FA 20:4

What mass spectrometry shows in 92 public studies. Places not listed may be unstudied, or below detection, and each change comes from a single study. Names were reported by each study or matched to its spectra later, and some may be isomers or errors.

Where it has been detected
• blood plasma (Homo sapiens) | 15 studies
• liver (Mus musculus) | 9 studies
• blood serum (Homo sapiens) | 5 studies
• blood serum (Mus musculus) | 4 studies
• blood plasma (Rattus norvegicus) | 4 studies
• feces (Mus musculus) | 3 studies
• urine (Homo sapiens) | 2 studies
• liver (Homo sapiens) | 2 studies
• A549 cells (Homo sapiens) | 2 studies
• kidney (Mus musculus) | 2 studies
• skeletal muscle (Mus musculus) | 2 studies
• bone marrow-derived macrophages (Mus musculus) | 2 studies
• lung airways (Mus musculus) | 2 studies
• lung (Mus musculus) | 2 studies
• blood plasma (Mus musculus) | 2 studies
• cultured cells (Trypanosoma brucei brucei) | 2 studies
• whole animal (Caenorhabditis elegans) | 1 study
• duodenum (Canis lupus familiaris) | 1 study
• ileum (Canis lupus familiaris) | 1 study
• colon (Canis lupus familiaris) | 1 study
• rectum (Canis lupus familiaris) | 1 study
• whole body (Haemonchus contortus) | 1 study
• HEK293 cells (Homo sapiens) | 1 study
• kidney (Homo sapiens) | 1 study
• bronchoalveolar lavage fluid (Homo sapiens) | 1 study
• platelets (Homo sapiens) | 1 study
• hepatocytes (Homo sapiens) | 1 study
• induced neurons (Homo sapiens) | 1 study
• left ventricle (Homo sapiens) | 1 study
• A549 cells (Homo sapiens with Rickettsia parkeri) | 1 study
• feces (Homo sapiens) | 1 study
• cerebrospinal fluid (Homo sapiens) | 1 study
• umbilical cord blood plasma (Homo sapiens) | 1 study
• HCT116 spheroids (Homo sapiens) | 1 study
• HT-29 spheroids (Homo sapiens) | 1 study
• MDA-MB-453 cells (Homo sapiens) | 1 study
• MIA PaCa-2 cells (Homo sapiens) | 1 study
• blood (Homo sapiens) | 1 study
• mammary epithelial stem-like cells (Homo sapiens) | 1 study
• temporal cortex (Brodmann area 38) (Homo sapiens) | 1 study
• Hep3B cells (Homo sapiens) | 1 study
• MCF7 cells (Homo sapiens) | 1 study
• U2OS cells (Homo sapiens) | 1 study
• HT-1080 cells (Homo sapiens) | 1 study
• MDS-L cells (Homo sapiens) | 1 study
• liver (Macaca fascicularis) | 1 study
• blood serum (Macaca fascicularis) | 1 study
• hepatic portal vein serum (Macaca fascicularis) | 1 study
• brain (Mesocricetus auratus) | 1 study
• heart (Mus musculus) | 1 study
• adrenal gland (Mus musculus) | 1 study
• brain (Mus musculus) | 1 study
• brown adipose tissue (Mus musculus) | 1 study
• ear skin (Mus musculus) | 1 study
• eye (Mus musculus) | 1 study
• small intestine (Mus musculus) | 1 study
• testis (Mus musculus) | 1 study
• white adipose tissue (Mus musculus) | 1 study
• gastric corpus (Mus musculus) | 1 study
• epididymal adipose tissue (Mus musculus) | 1 study
• cerebral cortex (Mus musculus) | 1 study
• NIH-3T3 cells (Mus musculus) | 1 study
• colon (Mus musculus) | 1 study
• spleen (Mus musculus) | 1 study
• skeletal muscle (tibialis anterior) (Mus musculus) | 1 study
• skeletal muscle (upper arm) (Mus musculus) | 1 study
• 4T1 cells (Mus musculus) | 1 study
• hippocampus (Mus musculus) | 1 study
• lung (Mus musculus with Mycobacterium tuberculosis) | 1 study
• CD8 CAR-T cells (Mus musculus) | 1 study
• inguinal adipose tissue (Mus musculus) | 1 study
• perigonadal adipose tissue (Mus musculus) | 1 study
• heart ventricle (Mus musculus) | 1 study
• liver tumor (Mus musculus) | 1 study
• bone marrow-derived macrophages (Mus musculus with Escherichia coli) | 1 study
• extensor digitorum longus muscle (Mus musculus) | 1 study
• soleus muscle (Mus musculus) | 1 study
• cerebrum (Mus musculus) | 1 study
• CD8+ T cells (Mus musculus) | 1 study
• spleen (Myotis lucifugus) | 1 study
• spleen (Myotis lucifugus with Pseudogymnoascus destructans) | 1 study
• white adipose tissue (Myotis lucifugus) | 1 study
• blood serum (Rattus norvegicus) | 1 study
• hippocampus (Rattus norvegicus) | 1 study
• kidney (Rattus norvegicus) | 1 study
• lung (Rattus norvegicus) | 1 study
• liver (Rattus norvegicus) | 1 study
• brown adipose tissue (Rattus norvegicus) | 1 study
• white adipose tissue (Rattus norvegicus) | 1 study
• heart (Rattus norvegicus) | 1 study
• optic chiasm (Xenopus laevis) | 1 study
• optic tectum (Xenopus laevis) | 1 study
• feces (microbial community with Mus musculus) | 1 study

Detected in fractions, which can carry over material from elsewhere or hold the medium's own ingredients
• skeletal muscle, mitochondria (Homo sapiens) | 1 study
• frontal cortex, extracellular vesicles (Homo sapiens) | 1 study
• gastric corpus, isolated glands (Mus musculus) | 1 study
• heart, mitochondria (Mus musculus) | 1 study
• skeletal muscle, mitochondria (Mus musculus) | 1 study
• kidney cortex, mitochondria (Rattus norvegicus) | 1 study

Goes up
• low-fiber purified diet vs chow, both with anti-PD-1, in serum of female C57BL/6J mice bearing subcutaneous tumors: 1.5x (n=8)
• acetylated LDL preload vs untreated, in bone marrow-derived macrophages from male C57BL/6J mice: 1.8x (n=4)
• TLR3 ligand (48 h) vs untreated, in bone marrow-derived macrophages from C57BL/6J mice: 1.7x (n=4)
• TLR4 ligand (48 h) vs untreated, in bone marrow-derived macrophages from C57BL/6J mice: 1.5x (n=4)
• TLR4 ligand (48 h) vs untreated, in MyD88 knockout, in bone marrow-derived macrophages from C57BL/6J mice: 1.8x (n=4)
• TLR4 ligand vs untreated, in bone marrow-derived macrophages from C57BL/6J mice, wild-type: 2.9x (n=4)
• TLR4 ligand vs untreated, in IFNAR knockout cells, in bone marrow-derived macrophages from C57BL/6J mice, IFNAR knockout: 2x (n=4)
• Pgd knockout vs Pgd flox/flox control, in activated splenic CD8+ T cells from mice, cultured 24 h with anti-CD3, anti-CD28 and IL-2: 2.6x (n=3)
• MMV688776 (0.5 µM, 5 h) vs DMSO, in cultured bloodstream-form Trypanosoma brucei brucei strain 427 cells: 5.9x (n=3)
• MMV688796 (0.5 µM, 5 h) vs DMSO, in cultured bloodstream-form Trypanosoma brucei brucei strain 427 cells: 9.9x (n=3)
• MMV688797 (0.5 µM, 5 h) vs DMSO, in cultured bloodstream-form Trypanosoma brucei brucei strain 427 cells: 3.5x (n=4)
• MMV688958 (0.5 µM, 5 h) vs DMSO, in cultured bloodstream-form Trypanosoma brucei brucei strain 427 cells: 6.6x (n=4)
• MIPS15 (1 µM, 5 h) vs DMSO, in cultured bloodstream-form Trypanosoma brucei brucei strain 427 cells: 2.3x (n=4)
• 11 Gy irradiation vs not irradiated, both after saline infusion, in stool of mice: 2.6x (n=4)
• outer layer of 3D spheroid vs 2D monolayer, in human HCT 116 colon carcinoma cells: 1.6x (n=4)
• dilated cardiomyopathy vs non-transgenic, both on standard chow, in ventricles of 26-week-old female mice: 1.6x (n=8)
• dilated cardiomyopathy vs non-transgenic, both on standard chow, in ventricles of 26-week-old male mice: 1.5x (n=7)
• oleic acid (24 h) vs basal medium, in PNPLA3(I148M) cells, in human Hep3B cells expressing PNPLA3(I148M): 1.8x (n=12)
• acute 5% CCl4 vs olive oil control, in liver of adult male mice: 1.6x (n=6)
• 4 weeks after Mycobacterium tuberculosis infection vs uninfected, in lung of adult female BALB/c mice: 1.5x (n=6)
• 10 Gy irradiation vs not irradiated, both saline-infused, in spleen of mice: 1.5x (n=4)
• 11 Gy irradiation vs not irradiated, both saline-infused, in spleen of mice: 1.5x (n=4)
• 10 Gy irradiation vs not irradiated, both iron-infused, in spleen of mice: 1.7x (n=5)
• focal segmental glomerulosclerosis vs healthy, in human urine: 8.8x (n=9)
• minimal change disease vs healthy, in human urine: 10x (n=10)

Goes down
• Fads2 knockout vs wild type, in adrenal gland of 8-10 week old male C57BL/6J mice: 4.6x (n=3)
• after meal vs before meal, control low-fat diet, in blood plasma of rats fed a low-fat control diet: 2.3x (n=10)
• after meal vs before meal, high-fat diet, in blood plasma of rats fed a high-fat diet: 1.6x (n=10)
• TLR2 ligand (48 h) vs untreated, in bone marrow-derived macrophages from male C57BL/6J mice: 1.5x (n=4)
• TLR4 ligand (48 h) vs no ligand, both preloaded with acetylated LDL, in bone marrow-derived macrophages from male C57BL/6J mice: 1.6x (n=4)
• Fads2 knockout vs wild type, in brown adipose tissue of 8-10 week old male C57BL/6J mice: 3.9x (n=3)
• MMV689028 (0.5 µM, 5 h) vs DMSO, in cultured bloodstream-form Trypanosoma brucei brucei strain 427 cells: 1.8x (n=4)
• MMV689029 (0.5 µM, 5 h) vs DMSO, in cultured bloodstream-form Trypanosoma brucei brucei strain 427 cells: 1.6x (n=4)
• Fads2 knockout vs wild type, in ear skin of 8-10 week old male C57BL/6J mice: 3.6x (n=3)
• cardiomyocyte-specific Pla2g6 knockout vs wild type, both after transverse aortic constriction, in hearts of adult male C57BL/6J mice: 1.7x (n=5)
• Fads2 knockout vs wild type, in kidney of 8-10 week old male C57BL/6J mice: 3.1x (n=3)
• Fads2 knockout vs wild type, in liver of 8-10 week old male C57BL/6J mice: 5.2x (n=3)
• house dust mite sensitization vs saline, filtered air, in microdissected lung airways of adult male BALB/c mice: 1.7x (n=8)
• 4 °C with agitation vs 22 °C with agitation, day 14 of storage, in donated human platelet concentrates in plasma: 1.8x (n=8)
• 4 °C without agitation vs 22 °C with agitation, day 14 of storage, in donated human platelet concentrates in plasma: 2x (n=8)
• Fads2 knockout vs wild type, in skeletal muscle of 8-10 week old male C57BL/6J mice: 3.4x (n=3)
• Fads2 knockout vs wild type, in testis of 8-10 week old male C57BL/6J mice: 4.9x (n=3)
• Fads2 knockout vs wild type, in white adipose tissue of 8-10 week old male C57BL/6J mice: 4x (n=3)